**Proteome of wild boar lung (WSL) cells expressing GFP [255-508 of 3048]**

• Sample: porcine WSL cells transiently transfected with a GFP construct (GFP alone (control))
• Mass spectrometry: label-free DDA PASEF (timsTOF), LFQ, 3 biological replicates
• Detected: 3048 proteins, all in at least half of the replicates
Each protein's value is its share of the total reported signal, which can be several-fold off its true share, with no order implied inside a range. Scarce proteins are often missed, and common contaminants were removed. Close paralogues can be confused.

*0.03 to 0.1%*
• ACADM, Medium-chain specific acyl-CoA dehydrogenase, mitochondrial
• ACTR1A, Alpha-centractin
• ALDH2, Aldehyde dehydrogenase, mitochondrial
• ALDH9A1, 4-trimethylaminobutyraldehyde dehydrogenase
• ARF6, ADP-ribosylation factor 6
• ARL3, ADP-ribosylation factor-like protein 3
• CAPZA2, F-actin-capping protein subunit alpha-2
• COX5B, Cytochrome c oxidase subunit 5B, mitochondrial
• CS, Citrate synthase, mitochondrial
• DAD1, Dolichyl-diphosphooligosaccharide--protein glycosyltransferase subunit DAD1
• DCTN2, Dynactin subunit 2
• DDX39B, Spliceosome RNA helicase DDX39B
• EIF4A3, Eukaryotic initiation factor 4A-III
• ENSSSCP00000000178, ENSSSCG00000000171 cytoskeleton associated protein 4 - VGNC Symbol VGNC:86716
• ENSSSCP00000000848, ENSSSCG00000000798 twinfilin actin binding protein 1 - VGNC Symbol VGNC:94595
• ENSSSCP00000001145, ENSSSCG00000001075 DEK proto-oncogene - HGNC:2768
• ENSSSCP00000001659, ENSSSCG00000031593 nudix hydrolase 3 - NCBI gene (formerly Entrezgene) 100737442
• ENSSSCP00000001699, ENSSSCG00000001564 serine and arginine rich splicing factor 3 - VGNC Symbol VGNC:93475
• ENSSSCP00000001984, ENSSSCG00000001814 IQ motif containing GTPase activating protein 1 - HGNC:6110
• ENSSSCP00000002132, ENSSSCG00000001950 proteasome 20S subunit alpha 6 - NCBI gene (formerly Entrezgene) 100156790
• ENSSSCP00000002211, ENSSSCG00000002023 poly(A) binding protein nuclear 1 - NCBI gene (formerly Entrezgene) 100155260
• ENSSSCP00000002505, ENSSSCG00000002307 ERH mRNA splicing and mitosis factor - VGNC Symbol VGNC:87772
• ENSSSCP00000002572, ENSSSCG00000002374 dihydrolipoamide S-succinyltransferase - VGNC Symbol VGNC:87338
• ENSSSCP00000003080, ENSSSCG00000002860 programmed cell death 5 - VGNC Symbol VGNC:98529
• ENSSSCP00000003248, ENSSSCG00000002998 small nuclear ribonucleoprotein polypeptide A - VGNC Symbol VGNC:98616
• ENSSSCP00000003361, ENSSSCG00000003105 solute carrier family 1 member 5 - VGNC Symbol VGNC:92967
• ENSSSCP00000003432, ENSSSCG00000003165 ribosomal protein S11 - VGNC Symbol VGNC:98605
• ENSSSCP00000003670, ENSSSCG00000003385 Parkinsonism associated deglycase - VGNC Symbol VGNC:91181
• ENSSSCP00000003687, ENSSSCG00000003402 phosphogluconate dehydrogenase - VGNC Symbol VGNC:91348
• ENSSSCP00000004008, ENSSSCG00000003701 small nuclear ribonucleoprotein D1 polypeptide - VGNC Symbol VGNC:98617
• ENSSSCP00000004109, ENSSSCG00000003798 SERPINE1 mRNA binding protein 1 - VGNC Symbol VGNC:92727
• ENSSSCP00000004374, ENSSSCG00000004048 t-complex 1 - VGNC Symbol VGNC:93832
• ENSSSCP00000004385, ENSSSCG00000004058 ezrin - VGNC Symbol VGNC:87856
• ENSSSCP00000004436, ENSSSCG00000004103 protein-L-isoaspartate (D-aspartate) O-methyltransferase - VGNC Symbol VGNC:103146
• ENSSSCP00000004639, ENSSSCG00000004294 synaptotagmin binding cytoplasmic RNA interacting protein - VGNC Symbol VGNC:103185
• ENSSSCP00000004833, ENSSSCG00000004480 cytochrome c oxidase subunit 7A2 - VGNC Symbol VGNC:103050
• ENSSSCP00000005123, ENSSSCG00000004751 calcineurin like EF-hand protein 1 - VGNC Symbol VGNC:86657
• ENSSSCP00000005338, ENSSSCG00000004963 of 2 Hsap:acidic nuclear phosphoprotein 32 family member D - HGNC:16676
• ENSSSCP00000006182, ENSSSCG00000005768 of 2 Hsap:immediate early response 3 interacting protein 1 - HGNC:18550
• ENSSSCP00000006786, ENSSSCG00000006366 prefoldin subunit 2 - VGNC Symbol VGNC:91333
• ENSSSCP00000006893, ENSSSCG00000006468 heparin binding growth factor - VGNC Symbol VGNC:88819
• ENSSSCP00000007011, ENSSSCG00000006577 S100 calcium binding protein A5 - VGNC Symbol VGNC:92544
• ENSSSCP00000007285, ENSSSCG00000006830 proteasome 20S subunit alpha 5 - VGNC Symbol VGNC:98838
• ENSSSCP00000007488, ENSSSCG00000007026 voltage dependent anion channel 3 - VGNC Symbol VGNC:95562
• ENSSSCP00000007652, ENSSSCG00000007187 NSFL1 cofactor - VGNC Symbol VGNC:95704
• ENSSSCP00000007864, ENSSSCG00000007381 tyrosine 3-monooxygenase/tryptophan 5-monooxygenase activation protein beta - VGNC Symbol VGNC:98417
• ENSSSCP00000008332, ENSSSCG00000007803 Tu translation elongation factor mitochondrial - VGNC Symbol VGNC:94588
• ENSSSCP00000008921, ENSSSCG00000008358 actin related protein 2 - VGNC Symbol VGNC:85051
• ENSSSCP00000008941, ENSSSCG00000008377 chaperonin containing TCP1 subunit 4 - VGNC Symbol VGNC:86382
• ENSSSCP00000009623, ENSSSCG00000009019 ribosomal protein S3A - VGNC Symbol VGNC:98958
• ENSSSCP00000010705, ENSSSCG00000010035 tyrosine 3-monooxygenase/tryptophan 5-monooxygenase activation protein eta - VGNC Symbol VGNC:95045
• ENSSSCP00000010810, ENSSSCG00000038308 RAN binding protein 1 - VGNC Symbol VGNC:92076
• ENSSSCP00000010925, ENSSSCG00000010247 DExD-box helicase 21 - VGNC Symbol VGNC:87215
• ENSSSCP00000011017, ENSSSCG00000010331 annexin A11 - VGNC Symbol VGNC:85367
• ENSSSCP00000011056, ENSSSCG00000010368 glutamate dehydrogenase 1 - NCBI gene (formerly Entrezgene) 100157162
• ENSSSCP00000011180, ENSSSCG00000010493 PDZ and LIM domain 1 - VGNC Symbol VGNC:91281
• ENSSSCP00000011267, ENSSSCG00000010576 nucleolar and coiled-body phosphoprotein 1 - VGNC Symbol VGNC:90818
• ENSSSCP00000012152, ENSSSCG00000011399 G protein subunit alpha i2 - VGNC Symbol VGNC:88522
• ENSSSCP00000013057, ENSSSCG00000012270 ubiquitin like modifier activating enzyme 1 - VGNC Symbol VGNC:94628
• ENSSSCP00000013421, ENSSSCG00000012623 solute carrier family 25 member 5 - VGNC Symbol VGNC:93022
• ENSSSCP00000013506, ENSSSCG00000012703 RNA binding motif protein X-linked - NCBI gene (formerly Entrezgene) 100158042
• ENSSSCP00000013880, ENSSSCG00000013052 reticulon 3 - VGNC Symbol VGNC:92501
• ENSSSCP00000014443, ENSSSCG00000013592 ELAV like RNA binding protein 1 - VGNC Symbol VGNC:87638
• ENSSSCP00000014963, ENSSSCG00000014071 basic transcription factor 3 - VGNC Symbol VGNC:99597
• ENSSSCP00000015156, ENSSSCG00000014248 lamin B1 - VGNC Symbol VGNC:89760
• ENSSSCP00000015834, ENSSSCG00000014913 phosphatidylinositol binding clathrin assembly protein - VGNC Symbol VGNC:91415
• ENSSSCP00000016018, ENSSSCG00000046892 ATP synthase membrane subunit g - NCBI gene (formerly Entrezgene) 396956
• ENSSSCP00000016267, ENSSSCG00000015340 asparagine synthetase (glutamine-hydrolyzing) - NCBI gene (formerly Entrezgene) 100312961
• ENSSSCP00000017147, ENSSSCG00000016185 actin related protein 2/3 complex subunit 2 - VGNC Symbol VGNC:96420
• ENSSSCP00000017344, ENSSSCG00000016370 septin 2 - NCBI gene (formerly Entrezgene) 100510936
• ENSSSCP00000018471, ENSSSCG00000017430 eukaryotic translation initiation factor 1 - VGNC Symbol VGNC:98988
• ENSSSCP00000018537, ENSSSCG00000017489 proteasome 26S subunit non-ATPase 3 - VGNC Symbol VGNC:91922
• ENSSSCP00000018597, ENSSSCG00000017549 prohibitin - VGNC Symbol VGNC:91368
• ENSSSCP00000018786, ENSSSCG00000017731 proteasome 26S subunit non-ATPase 11 - VGNC Symbol VGNC:91919
• ENSSSCP00000018925, ENSSSCG00000017866 Tax1 binding protein 3 - VGNC Symbol VGNC:93755
• ENSSSCP00000019013, ENSSSCG00000017947 acyl-CoA dehydrogenase very long chain - VGNC Symbol VGNC:97864
• ENSSSCP00000019138, ENSSSCG00000018078 mitochondrially encoded cytochrome c oxidase II - VGNC Symbol VGNC:99791
• ENSSSCP00000020740, ENSSSCG00000028019 leucine rich repeat containing 59 - VGNC Symbol VGNC:98082
• ENSSSCP00000021510, ENSSSCG00000028124 small nuclear ribonucleoprotein polypeptide N - NCBI gene (formerly Entrezgene) 100626432
• ENSSSCP00000021580, ENSSSCG00000028655 RAB18 member RAS onco family - VGNC Symbol VGNC:98241
• ENSSSCP00000021676, ENSSSCG00000026761 chaperonin containing TCP1 subunit 8 - VGNC Symbol VGNC:86386
• ENSSSCP00000022054, ENSSSCG00000030328 NADH:ubiquinone oxidoreductase subunit B10 - VGNC Symbol VGNC:90644
• ENSSSCP00000022410, ENSSSCG00000027224 poly(rC) binding protein 1 - HGNC:8647
• ENSSSCP00000022546, ENSSSCG00000021410 serine/threonine kinase receptor associated protein - HGNC:30796
• ENSSSCP00000022621, ENSSSCG00000010299 annexin A7 - VGNC Symbol VGNC:85372
• ENSSSCP00000023127, ENSSSCG00000022659 clathrin heavy chain - VGNC Symbol VGNC:86789
• ENSSSCP00000023570, ENSSSCG00000007355 DNA topoisomerase I - HGNC:11986
• ENSSSCP00000023940, ENSSSCG00000012961 BAF nuclear assembly factor 1 - VGNC Symbol VGNC:99588
• ENSSSCP00000024567, ENSSSCG00000007586 fascin actin-bundling protein 1 - VGNC Symbol VGNC:88248
• ENSSSCP00000025138, ENSSSCG00000024776 small nuclear ribonucleoprotein polypeptide G - HGNC:11163
• ENSSSCP00000025295, ENSSSCG00000030255 eukaryotic translation initiation factor 4 gamma 1 - VGNC Symbol VGNC:87631
• ENSSSCP00000025811, ENSSSCG00000006474 nestin - VGNC Symbol VGNC:90689
• ENSSSCP00000026311, ENSSSCG00000029411 calpain 2 - VGNC Symbol VGNC:95630
• ENSSSCP00000026338, ENSSSCG00000000633 Y-box binding protein 3 - VGNC Symbol VGNC:95021
• ENSSSCP00000026357, ENSSSCG00000021067 biliverdin reductase B - VGNC Symbol VGNC:85834
• ENSSSCP00000026779, ENSSSCG00000029573 nuclear autoantigenic sperm protein - VGNC Symbol VGNC:90584
• ENSSSCP00000026814, ENSSSCG00000028996 aldehyde dehydrogenase 1 family member A1 - VGNC Symbol VGNC:97877
• ENSSSCP00000026815, ENSSSCG00000021355 superoxide dismutase 1 - NCBI gene (formerly Entrezgene) 397036
• ENSSSCP00000027164, ENSSSCG00000025751 malate dehydrogenase 1 - NCBI gene (formerly Entrezgene) 396894
• ENSSSCP00000027187, ENSSSCG00000024550 ubiquinol-cytochrome c reductase complex III subunit X - VGNC Symbol VGNC:94727
• ENSSSCP00000027401, ENSSSCG00000020817 ribosomal protein S16 - VGNC Symbol VGNC:98606
• ENSSSCP00000028475, ENSSSCG00000017578 integrin subunit alpha 3 - VGNC Symbol VGNC:89235
• ENSSSCP00000029439, ENSSSCG00000012772 B cell receptor associated protein 31 - VGNC Symbol VGNC:85769
• ENSSSCP00000030050, ENSSSCG00000011101 integrin subunit beta 1 - VGNC Symbol VGNC:96381
• ENSSSCP00000031028, ENSSSCG00000030798 FUS RNA binding protein - VGNC Symbol VGNC:88267
• ENSSSCP00000031488, ENSSSCG00000023562 small nuclear ribonucleoprotein polypeptide E - NCBI gene (formerly Entrezgene) 100038330
• ENSSSCP00000031795, ENSSSCG00000016974 microtubule associated protein 1B - VGNC Symbol VGNC:89979
• ENSSSCP00000032071, ENSSSCG00000008309 sepiapterin reductase - HGNC:11257
• ENSSSCP00000032144, ENSSSCG00000013421 polypyrimidine tract binding protein 1 - VGNC Symbol VGNC:100330
• ENSSSCP00000032411, ENSSSCG00000032242 high mobility group AT-hook 1 - VGNC Symbol VGNC:103070
• ENSSSCP00000032578, ENSSSCG00000016581 calumenin - VGNC Symbol VGNC:86151
• ENSSSCP00000032899, ENSSSCG00000011615 RAB7A member RAS onco family - VGNC Symbol VGNC:98273
• ENSSSCP00000032905, ENSSSCG00000016157 myosin light chain 1 - VGNC Symbol VGNC:96428
• ENSSSCP00000032910, ENSSSCG00000009334 heat shock protein family H (Hsp110) member 1 - NCBI gene (formerly Entrezgene) 100048931
• ENSSSCP00000032934, ENSSSCG00000015434 synaptophysin like 1 - HGNC:11507
• ENSSSCP00000033008, ENSSSCG00000037606 proteasome 20S subunit beta 3 - VGNC Symbol VGNC:91906
• ENSSSCP00000033059, ENSSSCG00000014170 calpastatin - VGNC Symbol VGNC:99603
• ENSSSCP00000033116, ENSSSCG00000040294 of 1 Hsap:SUB1 regulator of transcription - HGNC:19985
• ENSSSCP00000033660, ENSSSCG00000033010 AHNAK nucleoprotein - VGNC Symbol VGNC:96790
• ENSSSCP00000034101, ENSSSCG00000024260 ribosomal protein L11 - VGNC Symbol VGNC:98603
• ENSSSCP00000034646, ENSSSCG00000017836 platelet activating factor acetylhydrolase 1b regulatory subunit 1 - VGNC Symbol VGNC:99026
• ENSSSCP00000034647, ENSSSCG00000000887 of 1 Hsap:thymopoietin - HGNC:11875
• ENSSSCP00000034755, ENSSSCG00000036501 WD repeat domain 1 - VGNC Symbol VGNC:94905
• ENSSSCP00000035381, ENSSSCG00000035684 transmembrane p24 trafficking protein 10 - VGNC Symbol VGNC:94054
• ENSSSCP00000035888, ENSSSCG00000016661 septin 7 - VGNC Symbol VGNC:92724
• ENSSSCP00000036131, ENSSSCG00000029251 microtubule associated protein 4 - VGNC Symbol VGNC:103071
• ENSSSCP00000036228, ENSSSCG00000009974 EWS RNA binding protein 1 - VGNC Symbol VGNC:87822
• ENSSSCP00000036333, ENSSSCG00000032831 BRI3 binding protein - VGNC Symbol VGNC:85879
• ENSSSCP00000036409, ENSSSCG00000014343 of 2 Hsap:matrin 3 - HGNC:6912
• ENSSSCP00000036593, ENSSSCG00000010759 glutaredoxin 3 - VGNC Symbol VGNC:88495
• ENSSSCP00000036770, ENSSSCG00000009412 lymphocyte cytosolic protein 1 - VGNC Symbol VGNC:89663
• ENSSSCP00000036923, ENSSSCG00000017882 MYB binding protein 1a - VGNC Symbol VGNC:90497
• ENSSSCP00000036963, ENSSSCG00000035446 caveolae associated protein 1 - VGNC Symbol VGNC:86217
• ENSSSCP00000037188, ENSSSCG00000006553 ubiquitin associated protein 2 like - VGNC Symbol VGNC:94635
• ENSSSCP00000038653, ENSSSCG00000035690 splicing factor proline and glutamine rich - VGNC Symbol VGNC:98314
• ENSSSCP00000038722, ENSSSCG00000020964 SEC22 homolog B vesicle trafficking protein - HGNC:10700
• ENSSSCP00000039635, ENSSSCG00000010238 heteroous nuclear ribonucleoprotein H3 - VGNC Symbol VGNC:88922
• ENSSSCP00000039841, ENSSSCG00000021890 G protein subunit beta 1 - VGNC Symbol VGNC:88529
• ENSSSCP00000039887, ENSSSCG00000037929 H2B clustered histone 11 - HGNC:4761
• ENSSSCP00000040758, ENSSSCG00000035676 G3BP stress granule assembly factor 1 - VGNC Symbol VGNC:88288
• ENSSSCP00000041307, ENSSSCG00000030642 proliferating cell nuclear antigen - NCBI gene (formerly Entrezgene) 692192
• ENSSSCP00000041602, ENSSSCG00000010002 splicing factor 3a subunit 1 - VGNC Symbol VGNC:92769
• ENSSSCP00000041861, ENSSSCG00000038994 chloride intracellular channel 4 - VGNC Symbol VGNC:86763
• ENSSSCP00000042077, ENSSSCG00000017239 ribosomal protein L38 - VGNC Symbol VGNC:99036
• ENSSSCP00000042351, ENSSSCG00000040570 chromosome 2 C11orf58 homolog - VGNC Symbol VGNC:85998
• ENSSSCP00000042718, ENSSSCG00000034815 U2 small nuclear RNA auxiliary factor 2 - VGNC Symbol VGNC:94623
• ENSSSCP00000043061, ENSSSCG00000003505 dolichyl-diphosphooligosaccharide--protein glycosyltransferase non-catalytic subunit - VGNC Symbol VGNC:87211
• ENSSSCP00000044313, ENSSSCG00000035570 descr. not available
• ENSSSCP00000044679, ENSSSCG00000039222 of 1 Hsap:brain abundant membrane attached signal protein 1 - HGNC:957
• ENSSSCP00000045142, ENSSSCG00000002135 purine nucleoside phosphorylase - VGNC Symbol VGNC:91605
• ENSSSCP00000045371, ENSSSCG00000006487 chaperonin containing TCP1 subunit 3 - VGNC Symbol VGNC:86381
• ENSSSCP00000045433, ENSSSCG00000046387 proteasome 26S subunit non-ATPase 2 - NCBI gene (formerly Entrezgene) 100627568
• ENSSSCP00000045785, ENSSSCG00000022080 ras homolog family member A - VGNC Symbol VGNC:92284
• ENSSSCP00000045882, ENSSSCG00000013889 descr. not available
• ENSSSCP00000046261, ENSSSCG00000015013 radixin - NCBI gene (formerly Entrezgene) 494457
• ENSSSCP00000046596, ENSSSCG00000033148 mitochondrial ribosomal protein L12 - VGNC Symbol VGNC:99016
• ENSSSCP00000046635, ENSSSCG00000037597 cyclin dependent kinase 2 - NCBI gene (formerly Entrezgene) 100154715
• ENSSSCP00000046691, ENSSSCG00000039647 eukaryotic translation initiation factor 3 subunit F - VGNC Symbol VGNC:87618
• ENSSSCP00000046798, ENSSSCG00000002963 eukaryotic translation initiation factor 3 subunit K - VGNC Symbol VGNC:87622
• ENSSSCP00000047002, ENSSSCG00000033332 proteasome 20S subunit alpha 7 - VGNC Symbol VGNC:96510
• ENSSSCP00000047010, ENSSSCG00000003771 far upstream element binding protein 1 - VGNC Symbol VGNC:96781
• ENSSSCP00000047292, ENSSSCG00000032028 eukaryotic translation initiation factor 4B - HGNC:3285
• ENSSSCP00000047852, ENSSSCG00000017287 proteasome 26S subunit ATPase 5 - VGNC Symbol VGNC:91916
• ENSSSCP00000047936, ENSSSCG00000017385 proteasome activator subunit 3 - VGNC Symbol VGNC:91926
• ENSSSCP00000048025, ENSSSCG00000030388 uridine phosphorylase 1 - VGNC Symbol VGNC:94725
• ENSSSCP00000048488, ENSSSCG00000000290 COPI coat complex subunit zeta 1 - VGNC Symbol VGNC:86903
• ENSSSCP00000049204, ENSSSCG00000021005 ubiquilin 1 - VGNC Symbol VGNC:95560
• ENSSSCP00000049519, ENSSSCG00000034984 proteasome 20S subunit beta 4 - VGNC Symbol VGNC:91907
• ENSSSCP00000049531, ENSSSCG00000031918 cytochrome c1 - VGNC Symbol VGNC:87126
• ENSSSCP00000049623, ENSSSCG00000039290 myotrophin - VGNC Symbol VGNC:90467
• ENSSSCP00000049666, ENSSSCG00000033337 Rho GDP dissociation inhibitor beta - VGNC Symbol VGNC:85484
• ENSSSCP00000049987, ENSSSCG00000007514 VAMP associated protein B and C - NCBI gene (formerly Entrezgene) 100144536
• ENSSSCP00000050012, ENSSSCG00000035434 SEC61 translocon subunit gamma - VGNC Symbol VGNC:92684
• ENSSSCP00000050368, ENSSSCG00000035987 EH domain containing 3 - VGNC Symbol VGNC:87597
• ENSSSCP00000050633, ENSSSCG00000014307 H2A histone family member Y - NCBI gene (formerly Entrezgene) 100512769
• ENSSSCP00000050956, ENSSSCG00000040642 LIM and SH3 protein 1 - VGNC Symbol VGNC:89646
• ENSSSCP00000051179, ENSSSCG00000035090 Rac family small GTPase 1 - VGNC Symbol VGNC:92047
• ENSSSCP00000051420, ENSSSCG00000032007 reticulon 4 - VGNC Symbol VGNC:92502
• ENSSSCP00000051447, ENSSSCG00000008336 annexin A4 - VGNC Symbol VGNC:85369
• ENSSSCP00000052221, ENSSSCG00000006081 ribosomal protein L30 - VGNC Symbol VGNC:98849
• ENSSSCP00000053016, ENSSSCG00000008372 EH domain binding protein 1 - VGNC Symbol VGNC:87593
• ENSSSCP00000053046, ENSSSCG00000006176 elongin C - VGNC Symbol VGNC:98791
• ENSSSCP00000053375, ENSSSCG00000011501 succinate-CoA ligase GDP-forming subunit beta - VGNC Symbol VGNC:93604
• ENSSSCP00000053789, ENSSSCG00000024413 protein phosphatase 2 scaffold subunit Aalpha - VGNC Symbol VGNC:91746
• ENSSSCP00000054048, ENSSSCG00000030130 dihydropyrimidinase like 2 - VGNC Symbol VGNC:87430
• ENSSSCP00000054594, ENSSSCG00000032655 Aly/REF export factor - VGNC Symbol VGNC:98973
• ENSSSCP00000054681, ENSSSCG00000035376 vesicle associated membrane protein 3 - VGNC Symbol VGNC:98677
• ENSSSCP00000054824, ENSSSCG00000005183 PC4 and SFRS1 interacting protein 1 - VGNC Symbol VGNC:91898
• ENSSSCP00000055095, ENSSSCG00000037131 clathrin light chain A - VGNC Symbol VGNC:86787
• ENSSSCP00000055263, ENSSSCG00000016056 glutaminase - VGNC Symbol VGNC:96325
• ENSSSCP00000055637, ENSSSCG00000013285 apoptosis inhibitor 5 - VGNC Symbol VGNC:85410
• ENSSSCP00000056071, ENSSSCG00000013305 cell cycle associated protein 1 - VGNC Symbol VGNC:86178
• ENSSSCP00000056965, ENSSSCG00000007275 RALY heteroous nuclear ribonucleoprotein - VGNC Symbol VGNC:95709
• ENSSSCP00000057092, ENSSSCG00000031769 cortactin - VGNC Symbol VGNC:87081
• ENSSSCP00000057284, ENSSSCG00000015938 small RNA binding exonuclease protection factor La - VGNC Symbol VGNC:96599
• ENSSSCP00000057601, ENSSSCG00000037920 tripartite motif containing 28 - VGNC Symbol VGNC:94403
• ENSSSCP00000057921, ENSSSCG00000032467 RAB5C member RAS onco family - VGNC Symbol VGNC:99031
• ENSSSCP00000058152, ENSSSCG00000027257 proteasome 20S subunit beta 1 - VGNC Symbol VGNC:91903
• ENSSSCP00000058362, ENSSSCG00000005514 RAB14 member RAS onco family - VGNC Symbol VGNC:98238
• ENSSSCP00000058666, ENSSSCG00000023761 heteroous nuclear ribonucleoprotein R - VGNC Symbol VGNC:88925
• ENSSSCP00000058813, ENSSSCG00000033500 small nuclear ribonucleoprotein D2 polypeptide - VGNC Symbol VGNC:98618
• ENSSSCP00000059165, ENSSSCG00000037509 eukaryotic translation initiation factor 1A Y-linked - NCBI gene (formerly Entrezgene) 100625415
• ENSSSCP00000059557, ENSSSCG00000009733 golgin A3 - VGNC Symbol VGNC:88550
• ENSSSCP00000059771, ENSSSCG00000013297 CD44 molecule - VGNC Symbol VGNC:99614
• ENSSSCP00000059968, ENSSSCG00000013239 proteasome 26S subunit ATPase 3 - VGNC Symbol VGNC:100331
• ENSSSCP00000060424, ENSSSCG00000006887 calponin 3 - VGNC Symbol VGNC:86826
• ENSSSCP00000060692, ENSSSCG00000011952 ribosomal protein L24 - HGNC:10325
• ENSSSCP00000060840, ENSSSCG00000003189 protein arginine methyltransferase 1 - VGNC Symbol VGNC:91820
• ENSSSCP00000061246, ENSSSCG00000011552 actin related protein 2/3 complex subunit 4 - NCBI gene (formerly Entrezgene) 100155875
• ENSSSCP00000061648, ENSSSCG00000013391 of 1 Hsap:novel protein
• ENSSSCP00000061843, ENSSSCG00000011961 trafficking from ER to golgi regulator - VGNC Symbol VGNC:93921
• ENSSSCP00000061957, ENSSSCG00000002006 proteasome activator subunit 1 - NCBI gene (formerly Entrezgene) 397572
• ENSSSCP00000062309, ENSSSCG00000024126 chaperonin containing TCP1 subunit 5 - VGNC Symbol VGNC:86383
• ENSSSCP00000062442, ENSSSCG00000008019 Jupiter microtubule associated homolog 2 - NCBI gene (formerly Entrezgene) 474165
• ENSSSCP00000062933, ENSSSCG00000008569 hydroxyacyl-CoA dehydrogenase trifunctional multienzyme complex subunit beta - NCBI gene (formerly Entrezgene) 397017
• ENSSSCP00000063455, ENSSSCG00000000071 ST13 Hsp70 interacting protein - HGNC:11343
• ENSSSCP00000063850, ENSSSCG00000038628 S-phase kinase associated protein 1 - VGNC Symbol VGNC:100859
• ENSSSCP00000065643, ENSSSCG00000024564 inner membrane mitochondrial protein - VGNC Symbol VGNC:89124
• ENSSSCP00000065891, ENSSSCG00000001022 signal sequence receptor subunit 1 - VGNC Symbol VGNC:93490
• ENSSSCP00000066857, ENSSSCG00000014828 RAB6A member RAS onco family - NCBI gene (formerly Entrezgene) 100625022
• ENSSSCP00000066858, ENSSSCG00000012252 DEAD-box helicase 3 X-linked - NCBI gene (formerly Entrezgene) 100515940
• ENSSSCP00000067406, ENSSSCG00000010292 prolyl 4-hydroxylase subunit alpha 1 - VGNC Symbol VGNC:91132
• ENSSSCP00000067624, ENSSSCG00000026239 VPS35 retromer complex component - VGNC Symbol VGNC:94848
• ENSSSCP00000067737, ENSSSCG00000007362 serine and arginine rich splicing factor 6 - NCBI gene (formerly Entrezgene) 768102
• ENSSSCP00000067825, ENSSSCG00000007952 TNF receptor associated protein 1 - VGNC Symbol VGNC:94371
• ENSSSCP00000067875, ENSSSCG00000042630 heterogeneous nuclear ribonucleoprotein A0 - HGNC:5030
• ENSSSCP00000067929, ENSSSCG00000001862 electron transfer flavoprotein subunit alpha - VGNC Symbol VGNC:87801
• ENSSSCP00000068057, ENSSSCG00000036924 proteasome 20S subunit alpha 4 - VGNC Symbol VGNC:91901
• ENSSSCP00000068253, ENSSSCG00000010261 inorganic pyrophosphatase 1 - VGNC Symbol VGNC:96757
• ENSSSCP00000068666, ENSSSCG00000005287 phosphoserine aminotransferase 1 - VGNC Symbol VGNC:91893
• ENSSSCP00000070132, ENSSSCG00000005055 galectin 3 - VGNC Symbol VGNC:89694
• ENSSSCP00000070297, ENSSSCG00000007806 rabaptin RAB GTPase binding effector protein 2 - VGNC Symbol VGNC:92044
• ENSSSCP00000070684, ENSSSCG00000028092 G protein subunit gamma 2 - VGNC Symbol VGNC:88536
• ENSSSCP00000070770, ENSSSCG00000014292 heat shock protein family A (Hsp70) member 4 - HGNC:5237
• ENSSSCP00000070897, ENSSSCG00000004691 eukaryotic translation initiation factor 3 subunit J - VGNC Symbol VGNC:87621
• ENSSSCP00000070998, ENSSSCG00000031791 ADP ribosylation factor 4 - VGNC Symbol VGNC:85446
• ENSSSCP00000071117, ENSSSCG00000013380 of 1 Hsap:nucleobindin 2 - HGNC:8044
• ENSSSCP00000071292, ENSSSCG00000009509 importin 5 - VGNC Symbol VGNC:89179
• ENSSSCP00000072125, ENSSSCG00000025881 pyruvate dehydrogenase E1 subunit beta - VGNC Symbol VGNC:91269
• ENSSSCP00000072581, ENSSSCG00000045890 ubiquitin fold modifier 1 - HGNC:20597
• ENSSSCP00000072795, ENSSSCG00000036702 actinin alpha 1 - NCBI gene (formerly Entrezgene) 100513412
• ENSSSCP00000073262, ENSSSCG00000012784 signal sequence receptor subunit 4 - VGNC Symbol VGNC:93493
• ENSSSCP00000073271, ENSSSCG00000007845 ubiquinol-cytochrome c reductase core protein 2 - VGNC Symbol VGNC:94729
• ENSSSCP00000073658, ENSSSCG00000000145 myosin heavy chain 9 - VGNC Symbol VGNC:90512
• ENSSSCP00000074121, ENSSSCG00000035997 ribosomal protein L10 - NCBI gene (formerly Entrezgene) 733593
• FH, Fumarate hydratase, mitochondrial
• GSTO1, Glutathione S-transferase omega-1
• PHGDH, D-3-phosphoglycerate dehydrogenase
• RACK1, Small ribosomal subunit protein RACK1
• RPL34, Large ribosomal subunit protein eL34
• SAR1A, Small COPII coat GTPase SAR1A
• SUMO2, Small ubiquitin-related modifier 2
• TALDO1, Transaldolase
• TFAM, Transcription factor A, mitochondrial